LOC120102889 – Lipocalin/cytosolic fatty-acid binding domain-containing protein in Rattus norvegicus

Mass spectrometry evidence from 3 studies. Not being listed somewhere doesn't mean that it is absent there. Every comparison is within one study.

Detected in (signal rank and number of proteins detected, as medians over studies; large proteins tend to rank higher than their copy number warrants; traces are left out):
* blood plasma [#130 of 230 (1 study)]
* blood [#470 of 1400 (1 study)]
* kidney [#2600 of 5100 (1 study)]
* neurointermediate lobe of pituitary [#4300 of 7000 (1 study)]

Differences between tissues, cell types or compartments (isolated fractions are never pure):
* lung vs kidney, in Rattus norvegicus: quantified only in kidney (n=4)
* testis vs kidney, in Rattus norvegicus: quantified only in kidney (n=4)